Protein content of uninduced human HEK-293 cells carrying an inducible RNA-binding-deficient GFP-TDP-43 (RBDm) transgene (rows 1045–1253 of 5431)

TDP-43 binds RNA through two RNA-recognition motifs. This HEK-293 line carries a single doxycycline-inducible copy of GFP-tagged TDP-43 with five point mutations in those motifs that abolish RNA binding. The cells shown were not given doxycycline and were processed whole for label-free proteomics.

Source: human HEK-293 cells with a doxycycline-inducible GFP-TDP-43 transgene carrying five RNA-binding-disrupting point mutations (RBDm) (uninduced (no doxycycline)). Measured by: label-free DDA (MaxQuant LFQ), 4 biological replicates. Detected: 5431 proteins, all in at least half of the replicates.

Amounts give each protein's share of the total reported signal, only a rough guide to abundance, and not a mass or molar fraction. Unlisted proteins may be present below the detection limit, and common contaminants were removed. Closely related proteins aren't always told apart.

| rank | gene | description | abundance (ppm) |
| --- | --- | --- | --- |
| 1045 | RPN2 | Dolichyl-diphosphooligosaccharide--protein glycosyltransferase subunit 2 | 140 |
| 1046 | HDAC1 | Histone deacetylase 1 | 140 |
| 1047 | RAB14 | Ras-related protein Rab-14 | 140 |
| 1048 | EIF4G3 | Eukaryotic translation initiation factor 4 gamma 3 | 140 |
| 1049 | SMARCA4 | SWI/SNF-related matrix-associated actin-dependent regulator of chromatin subfamily A member 4 | 140 |
| 1050 | YME1L1 | ATP-dependent zinc metalloprotease YME1L1 | 140 |
| 1051 | COLGALT1 | Procollagen galactosyltransferase 1 | 140 |
| 1052 | ATP6V1A | V-type proton ATPase catalytic subunit A | 140 |
| 1053 | ATP5F1D | ATP synthase F(1) complex subunit delta, mitochondrial | 140 |
| 1054 | RBM10 | RNA-binding protein 10 | 140 |
| 1055 | RAC1/RAC2 | Ras-related C3 botulinum toxin substrate 1 | 140 |
| 1056 | SRP68 | Signal recognition particle subunit SRP68 | 140 |
| 1057 | CLPX | ATP-dependent clpX-like chaperone, mitochondrial | 140 |
| 1058 | COMT | Catechol O-methyltransferase | 140 |
| 1059 | JPT1 | Jupiter microtubule associated homolog 1 | 140 |
| 1060 | DNAJB1 | DnaJ homolog subfamily B member 1 | 140 |
| 1061 | MANF | Mesencephalic astrocyte-derived neurotrophic factor | 140 |
| 1062 | NANS | N-acetylneuraminate-9-phosphate synthase | 140 |
| 1063 | DAZAP1 | DAZ-associated protein 1 | 140 |
| 1064 | SNRPA | U1 small nuclear ribonucleoprotein A | 140 |
| 1065 | RPL35 | Large ribosomal subunit protein uL29 | 140 |
| 1066 | DIS3 | Exosome complex exonuclease RRP44 | 140 |
| 1067 | TTC1 | Tetratricopeptide repeat protein 1 | 140 |
| 1068 | LCP1 | Plastin-2 | 140 |
| 1069 | SEC22B | Vesicle-trafficking protein SEC22b | 140 |
| 1070 | DYNC1LI1 | Cytoplasmic dynein 1 light intermediate chain 1 | 140 |
| 1071 | SH3GL1 | Endophilin-A2 | 140 |
| 1072 | TUBB6 | Tubulin beta-6 chain | 140 |
| 1073 | ITGB1 | Integrin beta-1 | 140 |
| 1074 | HELLS | Lymphoid-specific helicase | 140 |
| 1075 | BMS1 | Ribosome biogenesis protein BMS1 homolog | 140 |
| 1076 | EDC3 | Enhancer of mRNA-decapping protein 3 | 140 |
| 1077 | NDUFAB1 | Acyl carrier protein, mitochondrial | 140 |
| 1078 | NIFK | MKI67 FHA domain-interacting nucleolar phosphoprotein | 140 |
| 1079 | SDF4 | 45 kDa calcium-binding protein | 140 |
| 1080 | S100A10 | Protein S100-A10 | 140 |
| 1081 | CCDC47 | PAT complex subunit CCDC47 | 140 |
| 1082 | TXNRD1 | Thioredoxin reductase 1, cytoplasmic | 130 |
| 1083 | USP39 | Ubiquitin carboxyl-terminal hydrolase 39 | 130 |
| 1084 | SRPRA | Signal recognition particle receptor subunit alpha | 130 |
| 1085 | PDCD4 | Programmed cell death protein 4 | 130 |
| 1086 | ALDH1B1 | Aldehyde dehydrogenase X, mitochondrial | 130 |
| 1087 | PLRG1 | Pleiotropic regulator 1 | 130 |
| 1088 | JUP | Junction plakoglobin | 130 |
| 1089 | PPP1R12A | Protein phosphatase 1 regulatory subunit 12A | 130 |
| 1090 | AIP | AH receptor-interacting protein | 130 |
| 1091 | RBM12 | RNA-binding protein 12 | 130 |
| 1092 | SEC24C | Protein transport protein Sec24C | 130 |
| 1093 | AIMP2 | Aminoacyl tRNA synthase complex-interacting multifunctional protein 2 | 130 |
| 1094 | GRB2 | Growth factor receptor-bound protein 2 | 130 |
| 1095 | MTA2 | Metastasis-associated protein MTA2 | 130 |
| 1096 | DDX24 | ATP-dependent RNA helicase DDX24 | 130 |
| 1097 | LAMB1 | Laminin subunit beta-1 | 130 |
| 1098 | ZC3HAV1 | Zinc finger CCCH-type antiviral protein 1 | 130 |
| 1099 | AP2B1 | AP-2 complex subunit beta | 130 |
| 1100 | NOP14 | Nucleolar protein 14 | 130 |
| 1101 | DNAJC2 | DnaJ homolog subfamily C member 2 | 130 |
| 1102 | TSFM | Elongation factor Ts, mitochondrial | 130 |
| 1103 | IMPDH1 | Inosine-5'-monophosphate dehydrogenase 1 | 130 |
| 1104 | FXR1 | RNA-binding protein FXR1 | 130 |
| 1105 | FAM50A | Protein FAM50A | 130 |
| 1106 | GPS1 | COP9 signalosome complex subunit 1 | 130 |
| 1107 | SARS2 | Serine--tRNA ligase, mitochondrial | 130 |
| 1108 | FKBP10 | Peptidyl-prolyl cis-trans isomerase FKBP10 | 130 |
| 1109 | PSMB4 | Proteasome subunit beta type-4 | 130 |
| 1110 | SRPK1 | SRSF protein kinase 1 | 130 |
| 1111 | ZNF207 | BUB3-interacting and GLEBS motif-containing protein ZNF207 | 130 |
| 1112 | MRPS27 | Small ribosomal subunit protein mS27 | 130 |
| 1113 | PRIM1 | DNA primase small subunit | 130 |
| 1114 | UBE2O | (E3-independent) E2 ubiquitin-conjugating enzyme | 130 |
| 1115 | TMOD3 | Tropomodulin-3 | 130 |
| 1116 | KIF4A | Chromosome-associated kinesin KIF4A | 130 |
| 1117 | POLA1 | DNA polymerase alpha catalytic subunit | 130 |
| 1118 | UCHL5 | Ubiquitin carboxyl-terminal hydrolase isozyme L5 | 130 |
| 1119 | CPD | Carboxypeptidase D | 130 |
| 1120 | SNRPD3 | Small nuclear ribonucleoprotein Sm D3 | 130 |
| 1121 | PGM3 | Phosphoacetylglucosamine mutase | 130 |
| 1122 | DDX47 | Probable ATP-dependent RNA helicase DDX47 | 130 |
| 1123 | GLS | Glutaminase kidney isoform, mitochondrial | 130 |
| 1124 | GK/GK3 | Glycerol kinase | 130 |
| 1125 | NDUFA8 | NADH dehydrogenase [ubiquinone] 1 alpha subcomplex subunit 8 | 130 |
| 1126 | APMAP | Adipocyte plasma membrane-associated protein | 130 |
| 1127 | RFC4 | Replication factor C subunit 4 | 130 |
| 1128 | NUCB1 | Nucleobindin-1 | 130 |
| 1129 | RRS1 | Ribosome biogenesis regulatory protein homolog | 130 |
| 1130 | POLDIP3 | Polymerase delta-interacting protein 3 | 130 |
| 1131 | LRRFIP1 | Leucine-rich repeat flightless-interacting protein 1 | 130 |
| 1132 | LSM14A | Protein LSM14 homolog A | 130 |
| 1133 | BLTP3A | Bridge-like lipid transfer protein family member 3A | 130 |
| 1134 | CDKN2A | Cyclin-dependent kinase inhibitor 2A | 130 |
| 1135 | HAT1 | Histone acetyltransferase type B catalytic subunit | 130 |
| 1136 | UBA6 | Ubiquitin-like modifier-activating enzyme 6 | 130 |
| 1137 | DAP3 | Small ribosomal subunit protein mS29 | 130 |
| 1138 | AFDN | Afadin | 130 |
| 1139 | CHCHD3 | MICOS complex subunit MIC19 | 130 |
| 1140 | TP53BP1 | TP53-binding protein 1 | 130 |
| 1141 | GNL2 | Nucleolar GTP-binding protein 2 | 130 |
| 1142 | PMPCB | Mitochondrial-processing peptidase subunit beta | 130 |
| 1143 | MACROH2A2 | Core histone macro-H2A.2 | 130 |
| 1144 | PDE12 | 2',5'-phosphodiesterase 12 | 130 |
| 1145 | ENAH | Protein enabled homolog | 130 |
| 1146 | PPID | Peptidyl-prolyl cis-trans isomerase D | 130 |
| 1147 | GTF2F2 | General transcription factor IIF subunit 2 | 130 |
| 1148 | G3BP2 | Ras GTPase-activating protein-binding protein 2 | 130 |
| 1149 | RPL36AL | Ribosomal protein eL42-like | 130 |
| 1150 | ATP5F1C | ATP synthase F(1) complex subunit gamma, mitochondrial | 130 |
| 1151 | NUP98 | Nuclear pore complex protein Nup98-Nup96 | 130 |
| 1152 | DDX20 | Probable ATP-dependent RNA helicase DDX20 | 130 |
| 1153 | SRP9 | Signal recognition particle 9 kDa protein | 130 |
| 1154 | GFPT1 | Glutamine--fructose-6-phosphate aminotransferase [isomerizing] 1 | 130 |
| 1155 | PPP5C | Serine/threonine-protein phosphatase 5 | 130 |
| 1156 | RAB5C | Ras-related protein Rab-5C | 120 |
| 1157 | SHMT1 | Serine hydroxymethyltransferase, cytosolic | 120 |
| 1158 | ELP1 | Elongator complex protein 1 | 120 |
| 1159 | PPP2R1B | Serine/threonine-protein phosphatase 2A 65 kDa regulatory subunit A beta isoform | 120 |
| 1160 | GGCT | Gamma-glutamylcyclotransferase | 120 |
| 1161 | PEPD | Xaa-Pro dipeptidase | 120 |
| 1162 | HLA-A | HLA class I histocompatibility antigen, A alpha chain | 120 |
| 1163 | DDX56 | Probable ATP-dependent RNA helicase DDX56 | 120 |
| 1164 | ATP5IF1 | ATPase inhibitor, mitochondrial | 120 |
| 1165 | PSMD8 | 26S proteasome non-ATPase regulatory subunit 8 | 120 |
| 1166 | UBR4 | E3 ubiquitin-protein ligase UBR4 | 120 |
| 1167 | MRPL37 | Large ribosomal subunit protein mL37 | 120 |
| 1168 | SCRIB | Protein scribble homolog | 120 |
| 1169 | POLDIP2 | Polymerase delta-interacting protein 2 | 120 |
| 1170 | HMOX2 | Heme oxygenase 2 | 120 |
| 1171 | NUDT21 | Cleavage and polyadenylation specificity factor subunit 5 | 120 |
| 1172 | DLST | Dihydrolipoyllysine-residue succinyltransferase component of 2-oxoglutarate dehydrogenase complex, mitochondrial | 120 |
| 1173 | PBDC1 | Protein PBDC1 | 120 |
| 1174 | HINT2 | Adenosine 5'-monophosphoramidase HINT2 | 120 |
| 1175 | FAM98B | Protein FAM98B | 120 |
| 1176 | KIFBP | KIF-binding protein | 120 |
| 1177 | RBM17 | Splicing factor 45 | 120 |
| 1178 | PAFAH1B3 | Platelet-activating factor acetylhydrolase IB subunit alpha1 | 120 |
| 1179 | RPS10/RPS10P5 | Small ribosomal subunit protein eS10 | 120 |
| 1180 | AP3D1 | AP-3 complex subunit delta-1 | 120 |
| 1181 | SART3 | Spliceosome associated factor 3, U4/U6 recycling protein | 120 |
| 1182 | CLNS1A | Methylosome subunit pICln | 120 |
| 1183 | PPIL4 | Peptidyl-prolyl cis-trans isomerase-like 4 | 120 |
| 1184 | HM13 | Signal peptide peptidase | 120 |
| 1185 | PPIL1 | Peptidyl-prolyl cis-trans isomerase-like 1 | 120 |
| 1186 | MRPS31 | Small ribosomal subunit protein mS31 | 120 |
| 1187 | UCHL3 | Ubiquitin carboxyl-terminal hydrolase isozyme L3 | 120 |
| 1188 | TPX2 | Targeting protein for Xklp2 | 120 |
| 1189 | CLTB | Clathrin light chain B | 120 |
| 1190 | MOV10 | Helicase MOV-10 | 120 |
| 1191 | TBL3 | Transducin beta-like protein 3 | 120 |
| 1192 | GET3 | ATPase GET3 | 120 |
| 1193 | TRMT112 | Multifunctional methyltransferase subunit TRM112-like protein | 120 |
| 1194 | INA | Alpha-internexin | 120 |
| 1195 | CAT | Catalase | 120 |
| 1196 | SRPRB | Signal recognition particle receptor subunit beta | 120 |
| 1197 | USP10 | Ubiquitin carboxyl-terminal hydrolase 10 | 120 |
| 1198 | LGALS3BP | Galectin-3-binding protein | 120 |
| 1199 | PGLS | 6-phosphogluconolactonase | 120 |
| 1200 | ABRACL | Costars family protein ABRACL | 120 |
| 1201 | RPRD1B | Regulation of nuclear pre-mRNA domain-containing protein 1B | 120 |
| 1202 | PTCD3 | Small ribosomal subunit protein mS39 | 120 |
| 1203 | LAS1L | Ribosomal biogenesis protein LAS1L | 120 |
| 1204 | CENPV | Centromere protein V | 120 |
| 1205 | RAB2A | Ras-related protein Rab-2A | 120 |
| 1206 | MTHFD2 | Bifunctional methylenetetrahydrofolate dehydrogenase/cyclohydrolase, mitochondrial | 120 |
| 1207 | SEPTIN9 | Septin-9 | 120 |
| 1208 | MYO6 | Unconventional myosin-VI | 120 |
| 1209 | ACADM | Medium-chain specific acyl-CoA dehydrogenase, mitochondrial | 120 |
| 1210 | SART1 | U4/U6.U5 tri-snRNP-associated protein 1 | 120 |
| 1211 | BRD4 | Bromodomain-containing protein 4 | 120 |
| 1212 | CRNKL1 | Crooked neck-like protein 1 | 120 |
| 1213 | NOB1 | RNA-binding protein NOB1 | 120 |
| 1214 | NUP107 | Nuclear pore complex protein Nup107 | 120 |
| 1215 | AGK | Acylglycerol kinase, mitochondrial | 120 |
| 1216 | LSM8 | U6 snRNA-associated Sm-like protein LSm8 | 120 |
| 1217 | ACP1 | Low molecular weight phosphotyrosine protein phosphatase | 120 |
| 1218 | SSR1 | Translocon-associated protein subunit alpha | 120 |
| 1219 | CNN3 | Calponin-3 | 120 |
| 1220 | IRF2BP2 | Interferon regulatory factor 2-binding protein 2 | 120 |
| 1221 | DARS2 | Aspartate--tRNA ligase, mitochondrial | 120 |
| 1222 | NRDC | Nardilysin | 120 |
| 1223 | AGL | Glycogen debranching enzyme | 120 |
| 1224 | YLPM1 | YLP motif-containing protein 1 | 120 |
| 1225 | STX7 | Syntaxin-7 | 120 |
| 1226 | SLC25A13 | Electrogenic aspartate/glutamate antiporter SLC25A13, mitochondrial | 120 |
| 1227 | HEATR1 | HEAT repeat-containing protein 1 | 120 |
| 1228 | SAMHD1 | Deoxynucleoside triphosphate triphosphohydrolase SAMHD1 | 120 |
| 1229 | SCAMP3 | Secretory carrier-associated membrane protein 3 | 110 |
| 1230 | MRPS22 | Small ribosomal subunit protein mS22 | 110 |
| 1231 | SEC16A | Protein transport protein Sec16A | 110 |
| 1232 | NUP205 | Nuclear pore complex protein Nup205 | 110 |
| 1233 | IRGQ | Immunity-related GTPase family Q protein | 110 |
| 1234 | PPT1 | Palmitoyl-protein thioesterase 1 | 110 |
| 1235 | TIPRL | TIP41-like protein | 110 |
| 1236 | OSBPL8 | Oxysterol-binding protein-related protein 8 | 110 |
| 1237 | PAF1 | RNA polymerase II-associated factor 1 homolog | 110 |
| 1238 | COPG2 | Coatomer subunit gamma-2 | 110 |
| 1239 | GCFC2 | Intron Large complex component GCFC2 | 110 |
| 1240 | TFG | Protein TFG | 110 |
| 1241 | PWP1 | Periodic tryptophan protein 1 homolog | 110 |
| 1242 | GPKOW | G-patch domain and KOW motifs-containing protein | 110 |
| 1243 | IPO7 | Importin-7 | 110 |
| 1244 | LAMC1 | Laminin subunit gamma-1 | 110 |
| 1245 | KIF2A | Kinesin-like protein KIF2A | 110 |
| 1246 | RPL35A | Large ribosomal subunit protein eL33 | 110 |
| 1247 | MYO1B | Unconventional myosin-Ib | 110 |
| 1248 | OGDH | 2-oxoglutarate dehydrogenase complex component E1 | 110 |
| 1249 | HADH | Hydroxyacyl-coenzyme A dehydrogenase, mitochondrial | 110 |
| 1250 | ACBD3 | Golgi resident protein GCP60 | 110 |
| 1251 | VPS29 | Vacuolar protein sorting-associated protein 29 | 110 |
| 1252 | GAR1 | H/ACA ribonucleoprotein complex subunit 1 | 110 |
| 1253 | MRPL13 | Large ribosomal subunit protein uL13m | 110 |